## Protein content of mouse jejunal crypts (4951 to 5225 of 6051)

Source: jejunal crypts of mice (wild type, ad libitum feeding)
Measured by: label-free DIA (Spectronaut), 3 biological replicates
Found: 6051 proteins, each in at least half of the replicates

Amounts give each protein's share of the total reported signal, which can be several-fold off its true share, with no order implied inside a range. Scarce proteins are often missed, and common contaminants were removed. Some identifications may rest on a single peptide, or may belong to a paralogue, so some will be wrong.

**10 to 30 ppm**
Protein ABHD14A (Abhd14a) [Q922Q6]; Monoacylglycerol lipase ABHD2 (Abhd2) [Q9QXM0]; Actin-related protein 8 (Actr8) [Q8R2S9]; 2-aminoethanethiol dioxygenase (Ado) [Q6PDY2]; RAC-beta serine/threonine-protein kinase (Akt2) [Q60823]; Alpha-aminoadipic semialdehyde dehydrogenase (Aldh7a1) [Q9DBF1]; RNA demethylase ALKBH5 (Alkbh5) [Q3TSG4]; Alpha-ketoglutarate-dependent dioxygenase alkB homolog 7, mitochondrial (Alkbh7) [Q9D6Z0]; Polyunsaturated fatty acid lipoxygenase ALOX15 (Alox15) [P39654]; AMP deaminase 2 (Ampd2) [Q9DBT5]; Ankyrin repeat and LEM domain-containing protein 2 (Ankle2) [Q6P1H6]; Anoctamin-9 (Ano9) [P86044]; Annexin A1 (Anxa1) [P10107]; Brefeldin A-inhibited guanine nucleotide-exchange protein 2 (Arfgef2) [A2A5R2]; Rho GTPase-activating protein 32 (Arhgap32) [Q811P8]; Rho guanine nucleotide exchange factor 38 (Arhgef38) [Q80VK6]; ADP-ribosylation factor-like protein 6-interacting protein 6 (Arl6ip6) [Q8BH07].
Arrestin domain-containing protein 1 (Arrdc1) [Q99KN1]; Arf-GAP with SH3 domain, ANK repeat and PH domain-containing protein 2 (Asap2) [Q7SIG6]; Isoaspartyl peptidase/L-asparaginase (Asrgl1) [Q8C0M9]; Cyclic AMP-dependent transcription factor ATF-2 (Atf2) [P16951]; Autophagy protein 5 (Atg5) [Q99J83]; Phospholipid-transporting ATPase IA (Atp8a1) [P70704]; ATP synthase mitochondrial F1 complex assembly factor 1 (Atpaf1) [Q811I0]; Aurora kinase B (Aurkb) [O70126]; Baculoviral IAP repeat-containing protein 5 (Birc5) [O70201]; BLOC-1-related complex subunit 7 (Borcs7) [Q9CRC6]; Bisphosphoglycerate mutase (Bpgm) [P15327]; Bromodomain-containing protein 7 (Brd7) [O88665]; Protein BRICK1 (Brk1) [Q91VR8]; Complement C3 (C3) [P01027]; Calpain-9 (Capn9) [Q9D805]; Coiled-coil domain-containing protein 112 (Ccdc112) [A0AUP1]; Coiled-coil domain-containing protein 137 (Ccdc137) [Q8R0K4].
Cyclin-A2 (Ccna2) [P51943]; Ubiquitin-conjugating enzyme E2 R1 (Cdc34) [Q8CFI2]; Cyclin-dependent kinase 13 (Cdk13) [Q69ZA1]; CCAAT/enhancer-binding protein zeta (Cebpz) [P53569]; Centrosomal protein of 55 kDa (Cep55) [Q8BT07]; Complement factor B (Cfb) [P04186]; Chromosome alignment-maintaining phosphoprotein 1 (Champ1) [Q8K327]; Chromosome transmission fidelity protein 18 homolog (Chtf18) [Q8BIW9]; Protein CIP2A (Cip2a) [Q8BWY9]; CLIP-associating protein 2 (Clasp2) [Q8BRT1]; Claudin-2 (Cldn2) [O88552]; Clarin-3 (Clrn3) [Q8BHH8]; Protein CMSS1 (Cmss1) [Q9CZT6]; Cytochrome c oxidase assembly factor 5 (Coa5) [Q99M07]; Coilin (Coil) [Q5SU73]; COMM domain-containing protein 8 (Commd8) [Q9CZG3]; Cytochrome c oxidase assembly protein COX11, mitochondrial (Cox11) [Q6P8I6].
Copine-2 (Cpne2) [P59108]; EF-hand calcium-binding domain-containing protein 4B (Cracr2a) [Q3UP38]; Cardiolipin synthase (CMP-forming) (Crls1) [Q80ZM8]; Transmembrane reductase CYB561D2 (Cyb561d2) [Q9WUE3]; Cytochrome P450 2D26 (Cyp2d26) [Q8CIM7]; Death-associated protein kinase 3 (Dapk3) [O54784]; Death domain-associated protein 6 (Daxx) [O35613]; D-dopachrome decarboxylase (Ddt) [O35215]; Microprocessor complex subunit DGCR8 (Dgcr8) [Q9EQM6]; Delta(24)-sterol reductase (Dhcr24) [Q8VCH6]; Dehydrogenase/reductase SDR family member 13 (Dhrs13) [Q5SS80]; Short-chain dehydrogenase/reductase 3 (Dhrs3) [O88876]; Protein diaphanous homolog 2 (Diaph2) [O70566]; Endoribonuclease Dicer (Dicer1) [Q8R418]; Death-inducer obliterator 1 (Dido1) [Q8C9B9]; Dystrophin (Dmd) [P11531]; DnaJ homolog subfamily C member 22 (Dnajc22) [Q8CHS2].
DnaJ homolog subfamily C member 24 (Dnajc24) [Q91ZF0]; DnaJ homolog subfamily C member 30, mitochondrial (Dnajc30) [P59041]; DnaJ homolog subfamily C member 5 (Dnajc5) [P60904]; Deoxynucleotidyltransferase terminal-interacting protein 1 (Dnttip1) [Q99LB0]; Dedicator of cytokinesis protein 5 (Dock5) [B2RY04]; Dedicator of cytokinesis protein 8 (Dock8) [Q8C147]; Diphthine methyl ester synthase (Dph5) [Q9CWQ0]; Dr1-associated corepressor (Drap1) [Q9D6N5]; Protein ECT2 (Ect2) [Q07139]; Epidermal growth factor receptor (Egfr) [Q01279]; Ectonucleoside triphosphate diphosphohydrolase 4 (Entpd4) [Q9DBT4]; Band 4.1-like protein 1 (Epb41l1) [Q9Z2H5]; Receptor tyrosine-protein kinase erbB-3 (Erbb3) [Q61526]; Protein FAM234B (Fam234b) [Q8BYI8]; F-box only protein 38 (Fbxo38) [Q8BMI0]; F-box only protein 7 (Fbxo7) [Q3U7U3]; Fibroblast growth factor-binding protein 1 (Fgfbp1) [O70514].
Protein farnesyltransferase/geranylgeranyltransferase type-1 subunit alpha (Fnta) [Q61239]; FAD-dependent oxidoreductase domain-containing protein 1 (Foxred1) [Q3TQB2]; FYN-binding protein 1 (Fyb1) [O35601]; FYVE and coiled-coil domain-containing protein 1 (Fyco1) [Q8VDC1]; GRB2-associated-binding protein 1 (Gab1) [Q9QYY0]; Glutamyl-tRNA(Gln) amidotransferase subunit B, mitochondrial (Gatb) [Q99JT1]; Gem-associated protein 7 (Gemin7) [Q9CWY4]; Glutathione hydrolase 6 (Ggt6) [Q6PDE7]; Glucose-induced degradation protein 8 homolog (Gid8) [Q9D7M1]; Glycosyltransferase 8 domain-containing protein 1 (Glt8d1) [Q6NSU3]; Protein Aster-B (Gramd1b) [Q80TI0]; Glutathione S-transferase A4 (Gsta4) [P24472]; Transcription initiation factor IIA subunit 1 (Gtf2a1) [Q99PM3]; General transcription factor IIE subunit 2 (Gtf2e2) [Q9D902]; Histone H2A.J (H2aj) [Q8R1M2]; HEAT repeat-containing protein 3 (Heatr3) [Q8BQM4]; Protein Hikeshi (Hikeshi) [Q9DD02].
Protein Hook homolog 2 (Hook2) [Q7TMK6]; Heparan sulfate 2-O-sulfotransferase 1 (Hs2st1) [Q8R3H7]; Probable gluconokinase (Idnk) [Q8R0J8]; Ig heavy chain V region 3-6 (Ighv3-6) [P18531]; INO80 complex subunit C (Ino80c) [Q8BHA0]; Integrator complex subunit 6 (Ints6) [Q6PCM2]; Iron-sulfur cluster assembly 1 homolog, mitochondrial (Isca1) [Q9D924]; Integrin alpha-E (Itgae) [Q60677]; Integrin alpha-X (Itgax) [Q9QXH4]; BTB/POZ domain-containing protein KCTD5 (Kctd5) [Q8VC57]; Lysine-specific demethylase 3B (Kdm3b) [Q6ZPY7]; Kinesin-like protein KIF13A (Kif13a) [Q9EQW7]; Kinesin-like protein KIF15 (Kif15) [Q6P9L6]; Kinesin-like protein KIF20B (Kif20b) [Q80WE4]; Histone-lysine N-methyltransferase KMT5C (Kmt5c) [Q6Q783]; Kininogen-1 (Kng1) [O08677]; LanC-like protein 2 (Lancl2) [Q9JJK2].
Low density lipoprotein receptor adapter protein 1 (Ldlrap1) [Q8C142]; Galectin-8 (Lgals8) [Q9JL15]; LIM and cysteine-rich domains protein 1 (Lmcd1) [Q8VEE1]; DISP complex protein LRCH3 (Lrch3) [Q8BVU0]; E3 ubiquitin-protein ligase listerin (Ltn1) [Q6A009]; Lysophospholipase-like protein 1 (Lyplal1) [Q3UFF7]; Mitogen-activated protein kinase kinase kinase 4 (Map3k4) [O08648]; Mitogen-activated protein kinase 8 (Mapk8) [Q91Y86]; MAP/microtubule affinity-regulating kinase 3 (Mark3) [Q03141]; MAU2 chromatid cohesion factor homolog (Mau2) [Q9D2X5]; Multiple C2 and transmembrane domain-containing protein 2 (Mctp2) [Q5RJH2]; Mediator of RNA polymerase II transcription subunit 13 (Med13) [Q5SWW4]; Mediator of RNA polymerase II transcription subunit 22 (Med22) [Q62276]; Mediator of RNA polymerase II transcription subunit 27 (Med27) [Q9DB40]; tRNA (guanine-N(7)-)-methyltransferase (Mettl1) [Q9Z120]; N(6)-adenosine-methyltransferase catalytic subunit METTL3 (Mettl3) [Q8C3P7]; Misshapen-like kinase 1 (Mink1) [Q9JM52].
Mixed lineage kinase domain-like protein (Mlkl) [Q9D2Y4]; Small ribosomal subunit protein bS18m (Mrps18c) [Q8R2L5]; RNA-binding protein Musashi homolog 1 (Msi1) [Q61474]; Methylsterol monooxygenase 1 (Msmo1) [Q9CRA4]; Microtubule-associated tumor suppressor 1 homolog (Mtus1) [Q5HZI1]; Myogenesis-regulating glycosidase (Myorg) [Q69ZQ1]; N-alpha-acetyltransferase 35, NatC auxiliary subunit (Naa35) [Q6PHQ8]; Condensin-2 complex subunit H2 (Ncaph2) [Q8BSP2]; NADPH-dependent diflavin oxidoreductase 1 (Ndor1) [A2AI05]; Serine/threonine-protein kinase Nek7 (Nek7) [Q9ES74]; NHS-like protein 1 (Nhsl1) [Q8CAF4]; NF-kappa-B-activating protein (Nkap) [Q9D0F4]; Nucleoside diphosphate kinase, mitochondrial (Nme4) [Q9WV84]; Nucleolar protein 8 (Nol8) [Q3UHX0]; Nuclear receptor subfamily 2 group C member 1 (Nr2c1) [Q505F1]; Nuclear receptor-binding protein (Nrbp1) [Q99J45]; Histone-lysine N-methyltransferase, H3 lysine-36 specific (Nsd1) [O88491].
Histone-lysine N-methyltransferase NSD2 (Nsd2) [Q8BVE8]; Protein N-terminal asparagine amidohydrolase (Ntan1) [Q64311]; Tudor-interacting repair regulator protein (Nudt16l1) [Q8VHN8]; Diphosphoinositol polyphosphate phosphohydrolase 1 (Nudt3) [Q9JI46]; ADP-ribose glycohydrolase OARD1 (Oard1) [Q8R5F3]; ORM1-like protein 1 (Ormdl1) [Q921I0]; ORM1-like protein 3 (Ormdl3) [Q9CPZ6]; Oxysterol-binding protein-related protein 9 (Osbpl9) [A2A8Z1]; MLV-related proviral Env polyprotein (P10404); Polyadenylate-binding protein-interacting protein 2 (Paip2) [Q9D6V8]; Presenilin-associated rhomboid-like protein, mitochondrial (Parl) [Q5XJY4]; PAX-interacting protein 1 (Paxip1) [Q6NZQ4]; All trans-polyprenyl-diphosphate synthase PDSS1 (Pdss1) [Q33DR2]; Peroxisomal targeting signal 2 receptor (Pex7) [P97865]; PIN2/TERF1-interacting telomerase inhibitor 1 (Pinx1) [Q9CZX5]; Pleckstrin-2 (Plek2) [Q9WV52]; Pleckstrin homology domain-containing family B member 2 (Plekhb2) [Q9QZC7].
Phospholipid scramblase 3 (Plscr3) [Q9JIZ9]; RING-type E3 ubiquitin-protein ligase PPIL2 (Ppil2) [Q9D787]; Protein phosphatase 1 regulatory subunit 12C (Ppp1r12c) [Q3UMT1]; Calcineurin subunit B type 1 (Ppp3r1) [Q63810]; DNA primase large subunit (Prim2) [P33610]; 5'-AMP-activated protein kinase subunit gamma-2 (Prkag2) [Q91WG5]; Serine/threonine-protein kinase D2 (Prkd2) [Q8BZ03]; Protein arginine N-methyltransferase 3 (Prmt3) [Q922H1]; Mitochondrial ribonuclease P catalytic subunit (Prorp) [Q8JZY4]; Pre-mRNA-splicing factor 18 (Prpf18) [Q8BM39]; PSME3-interacting protein (Psme3ip1) [Q91WE2]; Focal adhesion kinase 1 (Ptk2) [P34152]; PX domain-containing protein kinase-like protein (Pxk) [Q8BX57]; UPF0598 protein C8orf82 homolog (Q8VE95); Uncharacterized protein C6orf132 homolog (Q91Z58); Ashwin (Q922M7); Glutaredoxin-like protein C5orf63 homolog (Q9CWB7).
Protein Njmu-R1 (Q9CYI0); Transcriptional regulator QRICH1 (Qrich1) [Q3UA37]; Queuine tRNA-ribosyltransferase accessory subunit 2 (Qtrt2) [B8ZXI1]; Rab-like protein 6 (Rabl6) [Q5U3K5]; Ran-binding protein 10 (Ranbp10) [Q6VN19]; Ras-related protein Rap-2c (Rap2c) [Q8BU31]; Ras association domain-containing protein 2 (Rassf2/Rassf4) [Q8BMS9]; Probable RNA-binding protein 19 (Rbm19) [Q8R3C6]; RNA-binding protein 45 (Rbm45) [Q8BHN5]; RAB11-binding protein RELCH (Relch) [Q148V7]; Regulator of MON1-CCZ1 complex (Rmc1) [Q8VC42]; Required for meiotic nuclear division protein 1 homolog (Rmnd1) [Q8CI78]; Ribonuclease H2 subunit C (Rnaseh2c) [Q9CQ18]; E3 ubiquitin-protein ligase RNF114 (Rnf114) [Q9ET26]; E3 ubiquitin ligase Rnf121 (Rnf121) [Q8R1Z9]; E3 ubiquitin-protein ligase RNF13 (Rnf13) [O54965]; E3 ubiquitin-protein ligase RNF170 (Rnf170) [Q8CBG9].
Regulation of nuclear pre-mRNA domain-containing protein 1A (Rprd1a) [Q8VDS4]; Ras-related GTP-binding protein A (Rraga) [Q80X95]; Ribonucleoside-diphosphate reductase subunit M2 (Rrm2) [P11157]; Ribosomal RNA-processing protein 8 (Rrp8) [Q9DB85]; RNA 3'-terminal phosphate cyclase (RtcA) [Q9D7H3]; RWD domain-containing protein 1 (Rwdd1) [Q9CQK7]; Sex comb on midleg-like protein 4 (Scml4) [Q80VG1]; NAD-dependent protein lipoamidase sirtuin-4, mitochondrial (Sirt4) [Q8R216]; Solute carrier family 12 member 9 (Slc12a9) [Q99MR3]; Solute carrier family 13 member 2 (Slc13a2) [Q9ES88]; Solute carrier family 25 member 16 (Slc25a16) [Q8C0K5]; Mitochondrial nicotinamide adenine dinucleotide transporter SLC25A51 (Slc25a51) [Q5HZI9]; Large neutral amino acids transporter small subunit 3 (Slc43a1) [Q8BSM7]; Ribosome biogenesis protein SLX9 homolog (Slx9) [P58468]; Histone-lysine N-methyltransferase SMYD3 (Smyd3) [Q9CWR2]; Sp110 nuclear body protein (Sp110) [Q8BVK9]; RNA polymerase II subunit A C-terminal domain phosphatase SSU72 (Ssu72) [Q9CY97].
Signal-transducing adaptor protein 2 (Stap2) [Q8R0L1]; Serine/threonine-protein kinase 10 (Stk10) [O55098]; Syntaxin-16 (Stx16) [Q8BVI5]; Syntaxin-binding protein 5 (Stxbp5) [Q8K400]; Inactive C-alpha-formylglycine-generating enzyme 2 (Sumf2) [Q8BPG6]; Small ubiquitin-related modifier 3 (Sumo3) [Q9Z172]; Synaptojanin-1 (Synj1) [Q8CHC4]; Synergin gamma (Synrg) [Q5SV85]; Synaptotagmin-like protein 1 (Sytl1) [Q99N80]; TBC1 domain family member 23 (Tbc1d23) [Q8K0F1]; Tubulin-specific chaperone E (Tbce) [Q8CIV8]; TRPM8 channel-associated factor 2 (Tcaf2) [Q921K8]; Transcription factor 20 (Tcf20) [Q9EPQ8]; Trans-Golgi network integral membrane protein 1 (Tgoln1/Tgoln2) [Q62313]; Acyl-coenzyme A thioesterase THEM4 (Them4) [Q3UUI3]; TRAF-interacting protein with FHA domain-containing protein A (Tifa) [Q793I8]; TERF1-interacting nuclear factor 2 (Tinf2) [Q9QXG9].
Transmembrane channel-like protein 5 (Tmc5) [Q32NZ6]; Transmembrane protein 102 (Tmem102) [Q3UPR7]; Transmembrane protein 176B (Tmem176b) [Q9R1Q6]; Transmembrane protein 51 (Tmem51) [Q99LG1]; Transmembrane protease serine 2 (Tmprss2) [Q9JIQ8]; Tumor necrosis factor alpha-induced protein 8 (Tnfaip8) [Q921Z5]; Trinucleotide repeat-containing gene 6B protein (Tnrc6b) [Q8BKI2]; Translocating chain-associated membrane protein 1 (Tram1) [Q91V04]; Trafficking protein particle complex subunit 10 (Trappc10) [Q3TLI0]; Trafficking protein particle complex subunit 12 (Trappc12) [Q8K2L8]; Three-prime repair exonuclease 1 (Trex1) [Q91XB0]; Transcription intermediary factor 1-alpha (Trim24) [Q64127]; E3 ubiquitin-protein ligase TRIM32 (Trim32) [Q8CH72]; E3 ubiquitin-protein ligase TRIM33 (Trim33) [Q99PP7]; TRIO and F-actin-binding protein (Triobp) [Q99KW3]; tRNA (guanine(26)-N(2))-dimethyltransferase (Trmt1) [Q3TX08]; Pseudouridylate synthase TRUB2, mitochondrial (Trub2) [Q91WG3].
Tetratricopeptide repeat protein 7A (Ttc7a) [Q8BGB2]; Tetratricopeptide repeat protein 9C (Ttc9c) [Q810A3]; Gamma-tubulin complex component 3 (Tubgcp3) [P58854]; Terminal uridylyltransferase 7 (Tut7) [Q5BLK4]; E3 ubiquitin-protein ligase UBR2 (Ubr2) [Q6WKZ8]; Ubiquitin-conjugating enzyme E2 variant 3 (Uevld) [Q3U1V6]; Up-regulator of cell proliferation (Urgcp) [Q5NCI0]; Ubiquitin carboxyl-terminal hydrolase 8 (Usp8) [Q80U87]; U3 small nucleolar RNA-associated protein 25 homolog (Utp25) [Q8BTT6]; Protein virilizer homolog (Virma) [A2AIV2]; WASH complex subunit 2 (Washc2) [Q6PGL7]; WW domain-binding protein 4 (Wbp4) [Q61048]; Transcriptional coactivator YAP1 (Yap1) [P46938]; Protein YIF1A (Yif1a) [Q91XB7]; Zinc finger CCCH domain-containing protein 13 (Zc3h13) [E9Q784]; E3 ubiquitin-protein ligase ZFP91 (Zfp91) [Q62511]; Zinc finger FYVE domain-containing protein 1 (Zfyve1) [Q810J8].
Zinc finger protein 592 (Znf592) [Q8BHZ4]; Zinc finger protein 740 (Znf740) [Q6NZQ6]; Zinc-regulated GTPase metalloprotein activator 1 (Zng1) [Q8VEH6].